**Slc16a1, Monocarboxylate transporter 1 in Cricetulus griseus**

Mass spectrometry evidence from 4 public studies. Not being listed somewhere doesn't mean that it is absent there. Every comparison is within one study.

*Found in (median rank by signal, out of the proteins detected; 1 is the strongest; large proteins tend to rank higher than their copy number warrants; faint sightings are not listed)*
• CHO-K1GS cells | no. 1300 of 4700 (1 study)
• CHO-K1 cells | no. 1600 of 4400 (3 studies, 1200 to 2600)

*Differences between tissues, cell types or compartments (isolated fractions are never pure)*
• small extracellular vesicles vs microvesicles, late death phase, in Cricetulus griseus CHO-K1 cells: quantified only in MV late death (n=2)